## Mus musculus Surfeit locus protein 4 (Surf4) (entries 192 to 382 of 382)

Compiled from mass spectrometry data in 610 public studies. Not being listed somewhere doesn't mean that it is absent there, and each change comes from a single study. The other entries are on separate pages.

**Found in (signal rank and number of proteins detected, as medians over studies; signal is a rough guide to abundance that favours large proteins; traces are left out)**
  spleen B cells [rank 2000 of 5900 (2 studies, 2000 to 2100)]
  subcutaneous adipose tissue [rank 2100 of 6200 (2 studies, 1700 to 2500)]
  skeletal muscle fibers [rank 1200 of 1800 (1 study)]
  BV-2 cells [rank 2100 of 6200 (3 studies, 1100 to 3700)]
  posterior presomitic mesoderm [rank 2300 of 7400 (1 study)]
  immortalized bone marrow-derived macrophages [rank 2000 of 5700 (2 studies, 1400 to 2700)]
  blastocyst [rank 1800 of 4200 (3 studies, 1400 to 1800)]
  fetal liver HSPCs [rank 1700 of 3800 (1 study)]
  peritoneal mast cells [rank 1900 of 4700 (1 study)]
  mesangial cells [rank 1600 of 3500 (1 study)]
  activated T cells [rank 1300 of 2300 (1 study)]
  bone marrow-derived dendritic cells (Mus musculus with Murine coronavirus) [rank 1400 of 2600 (1 study)]
  lung tumor [rank 2100 of 5500 (1 study)]
  sublingual gland [rank 1700 of 3900 (1 study)]
  hippocampal slice culture [rank 1200 of 1800 (1 study)]
  activated CD4+ T cells [rank 1900 of 4600 (2 studies, 1200 to 2600)]
  glomerulus [rank 1800 of 4100 (2 studies, 1600 to 2000)]
  back skin [rank 1700 of 3600 (1 study)]
  hippocampal neurons [rank 2400 of 7300 (2 studies, 2300 to 2500)]
  glomerular endothelial cells [rank 1800 of 4000 (1 study)]
  brain [rank 2200 of 5800 (28 studies, middle half 1600 to 3200)]
  kidney glomerulus [rank 2700 of 8800 (1 study)]
  heart infarct border zone [rank 1500 of 2900 (1 study)]
  TtT/GF cells [rank 1300 of 2000 (1 study)]
  LM3 cells [rank 2200 of 5800 (1 study)]
  Pfa1 embryonic fibroblasts [rank 1500 of 2800 (1 study)]
  splenic red pulp macrophages [rank 2300 of 6400 (1 study)]
  B cells [rank 2300 of 6000 (1 study)]
  spermatocytes [rank 2500 of 7000 (1 study)]
  peritoneal exudate cells [rank 2100 of 4700 (1 study)]
  small cell lung cancer cells [rank 2300 of 5700 (1 study)]
  mast cells [rank 2500 of 6600 (1 study)]
  calvaria [rank 2000 of 4600 (1 study)]
  MutuDC cells [rank 2400 of 6400 (1 study)]
  cerebellum [rank 2400 of 6300 (6 studies, 860 to 3900)]
  cortico-hippocampal neurons [rank 1900 of 3800 (1 study)]
  embryonic stem cells [rank 2300 of 5500 (18 studies, middle half 1700 to 2500)]
  Ba/F3 cells [rank 2200 of 4900 (3 studies, 1400 to 2700)]
  cortical cultures (Mus musculus with Human alphaherpesvirus 1) [rank 2000 of 4100 (1 study)]
  CT26 cells [rank 1400 of 2100 (1 study)]
  heart left ventricle [rank 2200 of 5000 (3 studies, 630 to 2500)]
  brainstem [rank 2200 of 5000 (2 studies, 1200 to 3200)]
  cortex [rank 2300 of 5400 (2 studies, 2100 to 2500)]
  cerebral microvessels [rank 1500 of 2300 (1 study)]
  NSC-34 cells [rank 2600 of 6300 (1 study)]
  cortical cultures [rank 2100 of 4200 (1 study)]
  N9 microglia [rank 2700 of 6300 (1 study)]
  corpus callosum [rank 2400 of 5100 (2 studies, 2200 to 2600)]
  LLC cells [rank 2500 of 5500 (1 study)]
  muscle satellite cells [rank 1700 of 2700 (1 study)]
  neocortex [rank 2400 of 5100 (1 study)]
  blood progenitor cells [rank 3100 of 8300 (1 study)]
  GT1-7 cells [rank 2000 of 3700 (1 study)]
  cecum [rank 2200 of 4200 (1 study)]
  reticulocytes [rank 1800 of 2700 (1 study)]
  neuroblastoma tumor [rank 3100 of 8200 (2 studies, 2900 to 3400)]
  hippocampal CA pyramidal cell layer [rank 2100 of 3800 (1 study)]
  pelvis [rank 2700 of 6100 (1 study)]
  hippocampus [rank 2500 of 5000 (25 studies, middle half 1900 to 3200)]
  Th2 cells [rank 3100 of 7200 (2 studies, 1900 to 4200)]
  striatum [rank 2700 of 5700 (7 studies, 2200 to 6000)]
  spinal cord neural stem cells [rank 2700 of 5400 (1 study)]
  Th17 cells [rank 2500 of 4600 (2 studies, 810 to 4100)]
  cerebral cortex [rank 3000 of 6800 (7 studies, 1900 to 4600)]
  marginal zone B cells [rank 2600 of 4900 (1 study)]
  splenic marginal zone B cells [rank 2600 of 4900 (1 study)]
  forearm bone [rank 3000 of 6400 (1 study)]
  mini-oocytes [rank 2900 of 6000 (1 study)]
  spinal cord stem cell cultures [rank 2600 of 4900 (1 study)]
  colon (Mus musculus with Citrobacter rodentium) [rank 2600 of 4700 (1 study)]
  bone marrow pro/pre-B cells [rank 2500 of 4200 (1 study)]
  femur [rank 3100 of 6200 (1 study)]
  muscle [rank 2300 of 3500 (3 studies, 460 to 2300)]
  MH22a cells [rank 3200 of 6300 (1 study)]
  B16 cells [rank 3100 of 5600 (1 study)]
  B16-F10 cells [rank 3600 of 7400 (1 study)]
  immortalized macrophages [rank 3000 of 4900 (1 study)]
  kidney medullary cells [rank 2800 of 4200 (1 study)]
  T cells [rank 3400 of 6100 (3 studies, 2600 to 4000)]
  diaphragm [rank 3500 of 6100 (1 study)]
  liver sinusoidal endothelial cells [rank 3600 of 6500 (1 study)]
  embryo head [rank 4200 of 7400 (1 study)]
  prefrontal cortex [rank 3900 of 6300 (2 studies, 3800 to 4100)]
  lymph node T cells [rank 4200 of 7000 (1 study)]
  colon epithelium (Mus musculus with Citrobacter rodentium) [rank 4100 of 6300 (1 study)]
  thalamus [rank 5900 of 8800 (1 study)]

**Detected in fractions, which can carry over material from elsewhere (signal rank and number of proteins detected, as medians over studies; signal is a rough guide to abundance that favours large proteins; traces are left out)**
  testis, extracellular vesicles [rank 37 of 500 (1 study)]
  hepatic stellate cells, membranes [rank 160 of 3900 (1 study)]
  bone marrow, membranes [rank 260 of 8500 (1 study)]
  small intestinal epithelial cells, membranes [rank 260 of 6400 (1 study)]
  placenta, extracellular vesicles [rank 150 of 1200 (1 study)]
  brain, extracellular vesicles [rank 250 of 2500 (2 studies, 230 to 270)]
  mesothelial cells, membranes [rank 420 of 6000 (1 study)]
  skeletal muscle, soluble fraction [rank 360 of 3100 (1 study)]
  E0771 LM2 cells, plasma membrane [rank 390 of 3300 (1 study)]
  liver, cytoplasm [rank 560 of 6600 (1 study)]
  J774 macrophages, light membranes [rank 400 of 3100 (1 study)]
  brown adipocytes, mitochondria [rank 430 of 3200 (1 study)]
  splenic dendritic cells, plasma membrane [rank 290 of 1400 (1 study)]
  B16-F10 cells, protein aggregates [rank 300 of 1400 (1 study)]
  intestine, integral membranes [rank 370 of 1900 (1 study)]
  splenic dendritic cells, intracellular compartment [rank 330 of 1500 (1 study)]
  embryonic fibroblasts, membranes [rank 540 of 3700 (1 study)]
  tail tendon, soluble fraction [rank 480 of 2600 (1 study)]
  adipocytes, extracellular vesicles [rank 420 of 1800 (1 study)]
  liver, mitochondria [rank 530 of 2700 (1 study)]
  heart, membranes [rank 590 of 2700 (1 study)]
  cortical neurons, membranes [rank 550 of 2100 (1 study)]
  brain, mitochondria [rank 550 of 1900 (1 study)]
  cortical neuron soma, soma [rank 980 of 5800 (1 study)]
  lung, extracellular vesicles [rank 710 of 2600 (1 study)]
  gonadal white adipocytes, culture medium [rank 1200 of 6900 (1 study)]
  liver, membranes [rank 890 of 3500 (1 study)]
  primary myoblasts, cytoplasm [rank 940 of 3800 (1 study)]
  pancreas, soluble fraction [rank 960 of 4000 (1 study)]
  hippocampus, synaptosomes [rank 860 of 3100 (1 study)]
  C2C12 cells, cytoplasm [rank 1300 of 6900 (1 study)]
  embryonic stem cells, nucleus [rank 1500 of 6700 (1 study)]
  brain microvessels, microvascular fragments [rank 1800 of 9100 (1 study)]
  bone marrow, cytoplasm [rank 1900 of 8000 (1 study)]

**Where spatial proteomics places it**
  endoplasmic reticulum-golgi intermediate compartment and cis-golgi [cortical neurons]

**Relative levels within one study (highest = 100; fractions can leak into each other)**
  liver 100, kidney 68, brain 35
  lung 100, kidney 48, thymus 47, spleen 38
  4-cell embryo 100, MII oocytes 75, late 2-cell embryo 69, late 1-cell embryo 67, down to blastocyst 26
  cultured microglia 100, BV-2 cells 38, microglia 20
  liver 100, kidney 60, brain 42
  stomach 100, gonadal adipose tissue 89, spleen 68, bone marrow 68, down to lung 16
  paw skin 100, dorsal root ganglion 92, sciatic nerve 66, dorsal spinal cord 37
  fractions of neural stem cells: whole 100, nucleus 95, cytosol 32
  fractions of 4T1 cells: motile vesicles 100, blebbisomes 87, 2800 g pellet 74, large extracellular vesicles 36, down to small extracellular vesicles 10

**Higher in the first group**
  Compound 27 Elovl1 inhibitor (5 days) vs vehicle [cytoplasmic fraction of bone marrow cells from INR leukemic mice co-cultured with bone marrow endothelial cells]: 1.6-fold (n=3)
  leukemia with heterozygous mutant IL7R vs control pro/pre-B cells [sorted CD45-intermediate B220-intermediate IgM-negative pro- and pre-B cell precursors from bone marrow of mice]: 2.1-fold (n=3)
  leukemia with homozygous mutant IL7R vs control pro/pre-B cells [sorted CD45-intermediate B220-intermediate IgM-negative pro- and pre-B cell precursors from bone marrow of mice]: 2-fold (n=3)
  sorafenib vs DMSO [C2C12 mouse myotubes]: 1.7-fold (n=3)
  CYLD-deficient vs wild-type, day 3 of reprogramming [mouse embryonic fibroblasts and early iPSC colonies during reprogramming with Yamanaka factors]: 2.5-fold (n=3)
  CYLD-deficient vs wild-type, day 4 of reprogramming [mouse embryonic fibroblasts and early iPSC colonies during reprogramming with Yamanaka factors]: 1.7-fold (n=3)
  72 h vs 0 h [mouse embryonic stem cell-derived gastruloids]: 1.8-fold (n=3)
  96 h vs 0 h [mouse embryonic stem cell-derived gastruloids]: 1.6-fold (n=3)
  120 h vs 0 h [mouse embryonic stem cell-derived gastruloids]: 1.7-fold (n=3)
  day 4 neutrophils vs day 0 progenitors, control cells [neutrophils differentiated from mouse Hoxb8 cells for 4 days vs mouse Hoxb8 cell-derived progenitors, before differentiation]: 3.3-fold (n=3)
  Pam3CSK4 priming then transfected Kdo2-lipid A vs untreated [immortalized bone-marrow-derived macrophages from mice]: 1.9-fold (n=3)
  Slc33a1 knockout with empty vector vs Slc33a1 cDNA add-back [Slc33a1 knockout KPK mouse lung cancer cells]: 1.4-fold (n=3)
  NPLC0393 vs no NPLC0393, both with CCl4 [liver of male C57BL/6 mice]: 1.4-fold (n=3)
  bleomycin vs saline, in Vcan heterozygous mice [lung tissue of mice]: 2.5-fold (n=3)
  IgE and IL-33 vs untreated [cultured primary mouse mast cells]: 1.5-fold (n=4)
  IL-4 and IL-33 vs untreated [cultured primary mouse mast cells]: 1.6-fold (n=4)
  IgE, IL-4 and IL-33 vs untreated [cultured primary mouse mast cells]: 2.6-fold (n=4)
  postnatal day 15 vs day 10 [oocytes isolated from mouse ovaries]: 1.7-fold (n=6)
  24 h 2D culture of primary hepatocytes vs whole liver [primary hepatocytes isolated from liver of adult male C57BL/6NTac mice and 2D-cultured vs liver of adult male C57BL/6NTac mice]: quantified only in Cultured 24 h (n=8)
  ERK inhibitor (24 h) vs DMSO [primary myoblasts isolated from mouse gastrocnemius muscle and expanded in culture]: 1.7-fold (n=3)
  Maea conditional knockout (Vav1-Cre) vs wild type [sorted blood reticulocytes of mice]: 1.4-fold (n=2)
  zygotene vs leptotene spermatocytes [sorted male germ cells from mouse testis]: 2.3-fold (n=3)

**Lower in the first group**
  8-cell embryo vs 4-cell embryo [mouse oocytes and preimplantation embryos]: 1.7-fold (n=3)
  anti-CD40 (40 h) vs naive [B cells purified from lymph nodes of adult C57BL/6 mice]: 1.9-fold (n=3)
  anti-IgM (40 h) vs naive [B cells purified from lymph nodes of adult C57BL/6 mice]: 2.5-fold (n=3)
  anti-IgM + anti-CD40 (40 h) vs naive [B cells purified from lymph nodes of adult C57BL/6 mice]: 2.7-fold (n=3)
  anti-IgM + anti-CD40 + IL-4 (40 h) vs naive [B cells purified from lymph nodes of adult C57BL/6 mice]: 1.9-fold (n=3)
  anti-IgM + IL-4 (40 h) vs naive [B cells purified from lymph nodes of adult C57BL/6 mice]: 1.7-fold (n=3)
  voluntary wheel running vs sedentary, female mice at ZT4 [biceps femoris muscle of young mice]: 1.7-fold (n=3)
  blastocyst vs full-grown oocyte [blastocysts from C57BL/6J female x PWK/PhJ male mice, cultured in vitro from 8-cell embryos vs full-grown oocytes of C57BL/6J female mice]: 3.6-fold (n=2)
  DSS colitis day 10 vs healthy [decellularized extracellular matrix of colon from mice]: 2-fold (n=5)
  1.5 mM IMT (48 h) vs untreated control [mouse embryonic fibroblasts]: 1.6-fold (n=4)
  heterozygous Chchd10 mutant knock-in vs wild type [heart tissue of mice]: 1.9-fold (n=4)
  LPS (6 h) vs untreated [immortalized mouse macrophages (wild type)]: 2.1-fold (n=3)
  liver-specific Lonp1 knockout vs wild type [liver of mice]: 1.7-fold (n=3)
  4F mini-oocytes (day 21) vs in vivo fully grown oocytes [oocyte-like cells (mini-oocytes) induced in culture from mouse embryonic stem cells vs fully grown oocytes collected from ovaries of mice]: 5.6-fold (n=3)
  8F mini-oocytes (day 21) vs in vivo fully grown oocytes [oocyte-like cells (mini-oocytes) induced in culture from mouse embryonic stem cells vs fully grown oocytes collected from ovaries of mice]: 5.9-fold (n=3)
  14-week-old vs 4-week-old females [sciatic nerve of C57BL/6J mice]: 1.5-fold (n=3)

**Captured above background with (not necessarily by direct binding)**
  astrocyte TurboID endfoot pull-down vs tdTomato control pull-down, both PBS-injected [streptavidin pull-downs of biotinylated proteins from isolated cortical blood vessels of adult mice with astrocyte-specific AAV expression]: quantified only in TurboID PBS (n=3)
  BMAL1 pull-down vs IgG control, with benzonase [benzonase-treated chromatin immunoprecipitates from formaldehyde-crosslinked liver of C57BL/6N mice]: quantified only in BMAL1 (n=4)

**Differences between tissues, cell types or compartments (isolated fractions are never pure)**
  MoVes vs small EVs [extracellular vesicles from mouse 4T1 breast cancer cells]: 9.5-fold higher (n=3)
  MoVes vs large EVs [extracellular vesicles from mouse 4T1 breast cancer cells]: 2.1-fold higher (n=3)
  brain capillary fraction vs whole brain lysate [Mus musculus]: 3.5-fold higher (n=4)
  isolated brain endothelial cells vs full brain tissue [Mus musculus]: 4.2-fold higher (n=4)
  cerebellum vs hippocampus, males [Mus musculus synaptic membranes]: 1.6-fold lower (n=4)
  GFP-positive interneurons vs GFP-negative cells, both sham [Mus musculus]: 2.4-fold lower (n=6)
  cTECs vs mTECs [Mus musculus]: 1.3-fold lower (n=3)
  dorsal spinal cord vs dorsal root ganglia [Mus musculus]: 2.4-fold lower (n=6)
  RFP-positive vs reporter-negative cells [FACS-sorted cells from mouse embryonic stem cell-derived gastruloids]: 1.8-fold higher (n=3)
  kidney vs brain [Mus musculus]: 1.9-fold higher (n=2)
  kidney vs brain [Mus musculus]: 1.4-fold higher (n=2)
  kidney vs liver, ZT4 [Mus musculus nuclear extract]: 1.7-fold lower (n=3)
  kidney vs liver, ZT7 [Mus musculus nuclear extract]: 3.6-fold lower (n=3)
  liver vs brain [Mus musculus]: 2.9-fold higher (n=2)
  liver vs brain [Mus musculus]: 2.4-fold higher (n=2)
  lung vs kidney [Mus musculus]: 1.8-fold higher (n=3)
  lung vs liver, ZT7 [Mus musculus nuclear extract]: 1.5-fold lower (n=3)
  nucleus vs cytosol [mouse neural stem cells]: 2.3-fold higher (n=4)
  pDC vs cDC2 [Mus musculus]: 1.8-fold higher (n=4)
  podocytes vs endothelial cells [Mus musculus]: 2-fold higher (n=5)
  tendon vs central muscle [soleus muscle of mice, dissected into parts]: 1.8-fold higher (n=4)